# CMTR1, Cap-specific mRNA (nucleoside-2'-O-)-methyltransferase 1 in Homo sapiens (entries 1 to 217 of 651)

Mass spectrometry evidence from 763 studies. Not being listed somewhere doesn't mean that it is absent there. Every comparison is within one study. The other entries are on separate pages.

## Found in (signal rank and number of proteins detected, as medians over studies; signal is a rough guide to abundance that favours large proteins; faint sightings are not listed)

OCI-Ly1 cells [#570 of 7900 (1 study)]
JeKo-1 cells [#630 of 5500 (1 study)]
osteosarcoma cells [#860 of 7100 (1 study)]
cervical squamous cell carcinoma cells [#840 of 6300 (1 study)]
MOLT-4 cells [#870 of 5600 (2 studies, 710 to 1000)]
embryoid bodies [#1000 of 7200 (1 study)]
NLF cells [#840 of 3600 (1 study)]
myotubes [#1000 of 4800 (1 study)]
NCI-H1568 cells [#1200 of 7200 (1 study)]
JJN-3 cells [#1300 of 8400 (1 study)]
NALM-6 cells [#1300 of 8100 (1 study)]
MCF7 and T47D cells [#1300 of 7400 (1 study)]
RC-K8 cells [#1300 of 7800 (1 study)]
OVCAR-8 cells [#1200 of 6300 (2 studies, 550 to 1900)]
BT-549 cells [#1400 of 7000 (3 studies, 1000 to 2200)]
T-ALL cells [#1400 of 7500 (1 study)]
CHP-212 cells [#720 of 1900 (1 study)]
H460 cells [#1400 of 6500 (1 study)]
lymphoma cell lines [#1600 of 9100 (1 study)]
giant cell tumor of bone cells [#1500 of 7000 (1 study)]
TIG-3 cells [#1500 of 6700 (1 study)]
NCI-H929 cells [#1700 of 8500 (1 study)]
KM12L4a cells [#1300 of 5600 (1 study)]
skin tumor [#1500 of 6500 (1 study)]
iPSC-derived neuronal cells [#1600 of 7600 (1 study)]
bone marrow mesenchymal stem cells [#1500 of 7100 (1 study)]
HFFF2 cells (Homo sapiens with Human betaherpesvirus 5) [#1500 of 6800 (1 study)]
Hs 578T cells [#1400 of 5600 (2 studies, 770 to 2000)]
GSC456 glioblastoma stem cells [#1600 of 7000 (1 study)]
Hep3B2.1-7 cells [#1500 of 6600 (1 study)]
QBI-293 cells [#1600 of 7000 (1 study)]
LM2 cells [#1600 of 7400 (1 study)]
testis [#1400 of 5700 (1 study)]
NBL-S cells [#1200 of 3900 (1 study)]
U1 cells (Homo sapiens with Human immunodeficiency virus 1) [#1500 of 6400 (1 study)]
Merkel cell carcinoma xenograft tumor (Homo sapiens with Mus musculus) [#2000 of 11000 (1 study)]
osteoblasts [#1600 of 7100 (1 study)]
NCI-H660 cells [#1900 of 9500 (1 study)]
HFFF-TERT fibroblasts (Homo sapiens with Human betaherpesvirus 5) [#1700 of 7000 (2 studies)]
1BR3-hTERT cells [#1700 of 7400 (1 study)]
U937 cells [#1600 of 6100 (4 studies, 1200 to 3300)]
foreskin fibroblasts [#1700 of 7200 (1 study)]
mammary epithelial and breast cancer cell lines [#1300 of 4300 (1 study)]
SK-MEL-28 cells [#2100 of 11000 (1 study)]
SNU-423 cells [#1700 of 6600 (1 study)]
NCI-H23 cells [#1600 of 6100 (2 studies)]
fibroblasts (Homo sapiens with Human betaherpesvirus 5) [#1700 of 6900 (1 study)]
T47D cells [#1600 of 5600 (5 studies, 960 to 3700)]
Ewing sarcoma cells [#1800 of 7300 (1 study)]
TEX cells [#1700 of 6800 (1 study)]
PNT1A cells [#1500 of 5300 (1 study)]
hESC-derived organoids [#1800 of 7200 (1 study)]
MKL-1 cells (Homo sapiens with Merkel cell polyomavirus) [#1300 of 3900 (1 study)]
D283 Med cells [#2100 of 9600 (1 study)]
MCF7-TR cells [#1200 of 3100 (1 study)]
SW1463 cells [#2000 of 8600 (1 study)]
KCNR cells [#2000 of 8700 (1 study)]
WaGa cells (Homo sapiens with Merkel cell polyomavirus) [#1400 of 4200 (1 study)]
mesangial cells [#1800 of 6800 (1 study)]
DAOY cells [#1700 of 5900 (2 studies, 1200 to 2200)]
U2OS cells [#1800 of 6400 (15 studies, middle half 1400 to 2600)]
HCT-15 cells [#1600 of 5400 (1 study)]
Ishikawa cells [#1800 of 6800 (1 study)]
MAST109 cells [#2100 of 8700 (1 study)]
Ewing sarcoma xenograft tumors (Homo sapiens with Mus musculus) [#1600 of 5600 (1 study)]
HLE-B3 cells [#1500 of 4600 (1 study)]
B cells [#1500 of 4900 (2 studies, 1400 to 1700)]
KM12 cells [#1700 of 5500 (2 studies, 1400 to 1900)]
tumor pericytes [#1700 of 5600 (1 study)]
SNU-C5 cells (Homo sapiens with Escherichia coli) [#2100 of 9100 (1 study)]
T2 cells [#1500 of 4700 (1 study)]
CD34+ hematopoietic stem/progenitor cells [#1900 of 7000 (1 study)]
vertebra bone marrow [#1700 of 5400 (1 study)]
SCaBER cells [#1700 of 5400 (1 study)]
Calu-3 cells (Homo sapiens with Severe acute respiratory syndrome coronavirus 2) [#2000 of 7400 (3 studies, 1500 to 2200)]
CD8+ T cells [#1200 of 2900 (1 study)]
ARPE-19 cells [#2100 of 8300 (1 study)]
iPSC-derived neural cells [#2100 of 8300 (1 study)]
pericytes [#1900 of 6500 (1 study)]
MEL202 R625G-DEG cells [#2100 of 7900 (1 study)]
2-cell embryo [#1800 of 6100 (1 study)]
LX-2 cells [#2000 of 7300 (2 studies, 1700 to 2300)]
KBM-7 cells [#2100 of 7500 (1 study)]
OV81.2 cells [#2000 of 7200 (1 study)]
glioblastoma cells [#2000 of 7200 (3 studies, 1800 to 4100)]
iPSC-derived retinal pigment epithelium [#2100 of 7600 (1 study)]
colorectal cancer organoids [#1900 of 6300 (2 studies, 1600 to 2200)]
LS180 cells [#2500 of 11000 (1 study)]
SNU-C5 cells [#2100 of 8000 (1 study)]
HL-60 cells [#1800 of 5500 (4 studies, 1100 to 3000)]
MCF-7 cells [#1900 of 6400 (21 studies, middle half 1700 to 2200)]
medulloblastoma [#2100 of 7700 (2 studies, 2000 to 2300)]
293T cells (Homo sapiens with Severe acute respiratory syndrome coronavirus 2) [#2100 of 7600 (1 study)]
PeTa cells [#1500 of 3700 (1 study)]
Mast97 cells [#2300 of 8700 (1 study)]
cultured cancer cells [#2300 of 8300 (1 study)]
CHME3 cells [#1500 of 3800 (1 study)]
Huh7 cells (Homo sapiens with MERS coronavirus) [#2100 of 6900 (1 study)]
Flp-In 293 cells [#2200 of 7700 (1 study)]
HaCaT cells (Homo sapiens with Human alphaherpesvirus 1) [#1900 of 5800 (1 study)]
SCC13 cells [#1700 of 4400 (1 study)]
HT-29 cells [#2200 of 7100 (6 studies, 950 to 3500)]
medulloblastoma tumor [#2300 of 8300 (1 study)]
Calu-3 cells [#2200 of 7400 (2 studies, 1900 to 2500)]
HT-1080 cells [#2300 of 8200 (3 studies, 2000 to 3200)]
AC16 cells (Homo sapiens with Severe acute respiratory syndrome coronavirus 2) [#1700 of 4400 (1 study)]
MDA-MB-468 cells [#2000 of 6200 (4 studies, 1400 to 3500)]
H1299 cells [#2300 of 7500 (2 studies, 1800 to 2700)]
renal proximal tubular epithelial cells [#2300 of 7500 (1 study)]
Flp-In T-REx 293 cells [#2400 of 8300 (1 study)]
HepG2 cells [#2100 of 6400 (18 studies, middle half 1800 to 2600)]
renal proximal tubular epithelial cells (Homo sapiens with BK polyomavirus) [#2300 of 7500 (1 study)]
midbrain organoids [#2100 of 6300 (1 study)]
naive T cells [#1900 of 5400 (1 study)]
SK-BR-3 cells [#2000 of 5700 (2 studies, 550 to 3400)]
HFFF2 cells [#2200 of 6700 (1 study)]
HEK293 Flp-In cells [#2400 of 8400 (1 study)]
WM239A cells [#2300 of 7200 (1 study)]
iPSC-derived neurons [#2200 of 6900 (5 studies, 1200 to 4200)]
SKOV3-IP1 cells [#2100 of 6300 (1 study)]
GP2d cells [#2100 of 6200 (1 study)]
SH-SY5Y cells [#2400 of 7500 (12 studies, middle half 2100 to 3100)]
K562 cells [#2100 of 6200 (19 studies, middle half 1400 to 2700)]
thymus [#1500 of 3100 (1 study)]
stem cell-derived cardiomyocyte aggregates [#1700 of 4000 (1 study)]
HEK293 cells [#2300 of 6800 (36 studies, middle half 1800 to 2700)]
HAP1 cells [#2300 of 7000 (12 studies, middle half 2000 to 2800)]
memory T cells [#2000 of 5500 (1 study)]
HEK293T cells [#2000 of 5600 (40 studies, middle half 1700 to 2600)]
LNCaP-abl cells [#1200 of 1900 (1 study)]
KM12SM cells [#2300 of 6700 (1 study)]
stem cell-derived cerebral organoids [#2100 of 5600 (1 study)]
glioma stem cells [#2300 of 7000 (3 studies, 1600 to 3300)]
cancer-associated fibroblasts [#2300 of 6700 (2 studies, 1800 to 2800)]
1321N1 cells [#2900 of 11000 (1 study)]
VL-17A cells [#2200 of 6100 (1 study)]
Expi293F cells [#1600 of 3400 (1 study)]
lung adenocarcinoma cells [#2400 of 7100 (2 studies, 1600 to 3100)]
SK-MEL-2 cells [#2300 of 6600 (1 study)]
MDA-MB-231 cells [#2000 of 4900 (29 studies, middle half 1400 to 2500)]
HepAD38 cells [#1900 of 4400 (1 study)]
T-REx-293 cells [#2400 of 7100 (2 studies)]
NCH82 cells [#1400 of 2600 (1 study)]
C3A cells [#1700 of 3400 (1 study)]
293T cells [#2100 of 5400 (2 studies, 2000 to 2200)]
RKO cells [#2200 of 5900 (7 studies, 1200 to 3300)]
CD8+ CAR-T cells [#2300 of 6400 (1 study)]
THP-1 macrophages (Homo sapiens with Vaccinia virus) [#2400 of 7200 (1 study)]
SEM cells [#2600 of 8100 (1 study)]
LP-1 cells [#2600 of 8100 (1 study)]
KM12C cells [#2400 of 6800 (1 study)]
EA.hy926 cells [#2600 of 7900 (2 studies, 2200 to 3000)]
lung [#2700 of 8800 (3 studies, 2600 to 3700)]
SW1990 cells [#2400 of 7000 (1 study)]
luminal progenitor cells [#2200 of 5800 (1 study)]
LPS141 cells [#2400 of 6600 (1 study)]
neural stem cells [#2700 of 8400 (2 studies, 1800 to 3500)]
pericytes (Homo sapiens with Human immunodeficiency virus 1 with Severe acute respiratory syndrome coronavirus 2) [#2300 of 6500 (1 study)]
imBMEP-A cells [#1700 of 3500 (1 study)]
U251 cells [#2400 of 6600 (2 studies, 2000 to 2800)]
NB4 cells [#2000 of 4900 (2 studies, 1300 to 2800)]
cancer cell lines [#2400 of 6900 (2 studies, 1700 to 3200)]
T24 cells [#2600 of 7700 (2 studies, 1800 to 3400)]
urothelial cells [#2600 of 7500 (1 study)]
pancreatic neuroendocrine neoplasm [#2500 of 7000 (1 study)]
LNCaP AI cells [#2400 of 6700 (1 study)]
SaOS-2 cells [#2200 of 5400 (2 studies, 2100 to 2200)]
Panc 10.05 cells [#2200 of 5500 (1 study)]
RCC4 cells [#2400 of 6300 (1 study)]
Jurkat cells [#2400 of 6700 (12 studies, middle half 1900 to 3100)]
ES-2 cells [#2100 of 4800 (1 study)]
urothelial cells (Homo sapiens with BK polyomavirus) [#2600 of 7500 (1 study)]
A549 cells (Homo sapiens with Simian adenovirus Y25 with Severe acute respiratory syndrome coronavirus 2) [#2400 of 6400 (1 study)]
A549-ACE2 cells [#2300 of 5700 (2 studies, 1800 to 2700)]
pericytes (Homo sapiens with Severe acute respiratory syndrome coronavirus 2) [#2400 of 6500 (1 study)]
THP-1 cells (Homo sapiens with Mycobacterium marinum) [#1600 of 3100 (1 study)]
pheochromocytoma cells [#1800 of 3600 (1 study)]
SK-N-BE(2) cells (Homo sapiens with Human alphaherpesvirus 3) [#2200 of 5600 (1 study)]
peripheral blood mononuclear cells [#2300 of 5900 (3 studies, 2200 to 2600)]
PC-3 cells [#2400 of 6400 (9 studies, middle half 2200 to 2900)]
HPAF-II cells [#2100 of 4900 (1 study)]
A549 cells (Homo sapiens with Influenza A virus) [#2500 of 7100 (4 studies, 2200 to 3900)]
ventricular zone [#1500 of 2600 (1 study)]
MIA PaCa-2 cells [#2400 of 6100 (8 studies, middle half 1800 to 2800)]
HPNE cells [#2100 of 4900 (1 study)]
GAMG cells [#2500 of 7000 (2 studies, 2200 to 2800)]
H441 cells [#2700 of 7700 (2 studies, 2500 to 2900)]
KURAMOCHI cells [#2200 of 5100 (1 study)]
A549-ACE2 cells (Homo sapiens with Severe acute respiratory syndrome coronavirus 2) [#2300 of 5700 (2 studies, 2000 to 2700)]
MEG-01 cells [#2600 of 7300 (2 studies, 2500 to 2700)]
CaOV3 cells [#2200 of 5000 (1 study)]
HD-MB03 cells [#2000 of 4300 (2 studies, 1900 to 2100)]
OMM2.5 cells [#1800 of 3400 (1 study)]
AML blasts [#2400 of 5800 (2 studies, 1900 to 2800)]
SW620 cells [#2500 of 6700 (4 studies, 2200 to 3200)]
HFF-1 cells (Homo sapiens with Human betaherpesvirus 5) [#2200 of 5100 (1 study)]
Huh7 cells (Homo sapiens with Severe acute respiratory syndrome coronavirus 2) [#2700 of 7600 (1 study)]
SW48 cells [#1800 of 3400 (1 study)]
P12-ICHIKAWA cells [#1800 of 3300 (1 study)]
Ramos cells [#2600 of 6600 (3 studies, 2200 to 2900)]
mobilized peripheral blood CD34+ cells [#2900 of 8300 (1 study)]
granulosa cells [#2400 of 5700 (1 study)]
cortical plate [#1600 of 2600 (1 study)]
MM.1S cells [#2500 of 6400 (6 studies, 600 to 4000)]
induced pluripotent stem cells [#2800 of 7800 (13 studies, middle half 2300 to 3500)]
BE(2)-C cells [#2800 of 7400 (1 study)]
Huh1 cells [#2500 of 5900 (2 studies, 2100 to 2800)]
LOUCY cells [#1900 of 3600 (1 study)]
PEER cells [#1900 of 3400 (1 study)]
HFFF-TERT fibroblasts [#2700 of 6900 (2 studies, 2600 to 2800)]
BT-20 cells [#2500 of 6000 (2 studies, 2200 to 2800)]
AsPC-1 cells [#2600 of 6700 (1 study)]
HUVEC-CS cells [#2500 of 5900 (1 study)]
prostate cancer cells [#3200 of 9600 (1 study)]
LGG275 astrocytoma cells [#2400 of 5300 (1 study)]
Huh7 cells [#2800 of 7500 (8 studies, middle half 2700 to 3100)]
A549-hACE2 cells (Homo sapiens with Severe acute respiratory syndrome coronavirus 2) [#2700 of 6700 (1 study)]